## PTH2 Peptidyl-tRNA hydrolase 2 in Saccharomyces cerevisiae [P34222]

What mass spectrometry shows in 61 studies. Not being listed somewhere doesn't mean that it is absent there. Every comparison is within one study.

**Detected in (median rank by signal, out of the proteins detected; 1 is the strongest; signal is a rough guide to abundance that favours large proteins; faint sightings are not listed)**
  cultured cells	rank 1500 of 3500 (53 studies, middle half 1300 to 1800)

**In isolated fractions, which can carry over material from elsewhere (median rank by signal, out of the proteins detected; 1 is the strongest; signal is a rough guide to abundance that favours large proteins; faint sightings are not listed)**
  cultured cells, ER membranes, Elo3 immunoisolation	rank 190 of 2100 (1 study)
  cultured cells, ER membranes, Rtn1 immunoisolation	rank 180 of 1600 (1 study)
  cultured cells, carbonate-washed membranes	rank 350 of 2900 (1 study)
  cultured cells, mitochondria	rank 480 of 3000 (3 studies, 450 to 590)
  cultured cells, nucleus	rank 600 of 3300 (1 study)
  cultured cells, 3,000 g pellet	rank 670 of 3900 (1 study)
  cultured cells, 1,000 g pellet	rank 770 of 3900 (1 study)
  cultured cells, vacuolar membrane	rank 730 of 2600 (1 study)
  cultured cells, crude membranes	rank 890 of 3500 (1 study)
  cultured cells, 6,000 g pellet	rank 1100 of 4000 (1 study)

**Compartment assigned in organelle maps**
  mitochondrion (UniProt gives cytoplasm)	yeast cells

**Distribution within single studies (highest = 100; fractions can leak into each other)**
  fractions of cultured cells: ER membranes, Rtn1 immunoisolation 100, carbonate-washed membranes 32, crude membranes 13, whole 7
  fractions of cultured cells: 3,000 g pellet 100, 1,000 g pellet 74, 6,000 g pellet 45, 12,000 g pellet 10, down to 24,000 g pellet 3

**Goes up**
  nitrogen limitation (C/N 50) vs carbon limitation, in Saccharomyces cerevisiae chemostat cultures at dilution rate 0.2 per hour: 1.4-fold (n=2)

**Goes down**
  desiccated and rehydrated soluble fraction vs total lysate, in clarified lysate of Saccharomyces cerevisiae BY4742 cells from log-phase culture: 4.7-fold (n=3)

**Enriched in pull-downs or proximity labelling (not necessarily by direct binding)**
  HA-PUB1 WT pull-down vs background control pull-down, in anti-HA pull-downs from Saccharomyces cerevisiae cell lysates: 3.4-fold (n=5)
  ALFA-tagged Lcb1 pull-down vs untagged control pull-down, in anti-ALFA pull-downs from Saccharomyces cerevisiae cells: 2-fold (n=3)
  ALFA-tagged Lcb1 lacking transmembrane helix 1 pull-down vs untagged control pull-down, in anti-ALFA pull-downs from Saccharomyces cerevisiae cells: 2.4-fold (n=3)
  Phb2-FLAG pull-down vs untagged wild-type control, LDS elution, in anti-FLAG pull-downs from lysed mitochondria of Saccharomyces cerevisiae: 2.7-fold (n=3)
  intermembrane space APEX vs no APEX, wild type, in streptavidin pull-downs of biotinylated proteins from isolated mitochondria of Saccharomyces cerevisiae: quantified only in WT IMS-APEX (n=4)

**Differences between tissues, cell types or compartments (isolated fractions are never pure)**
  Elo3-isolated ER membranes vs whole cell lysate, in Saccharomyces cerevisiae cells expressing Elo3 bait grown in SCD complete medium: 19-fold higher (n=3)
  Rtn1-isolated ER membranes vs whole cell lysate, in Saccharomyces cerevisiae cells expressing Rtn1 bait grown in SCD complete medium: 18-fold higher (n=3)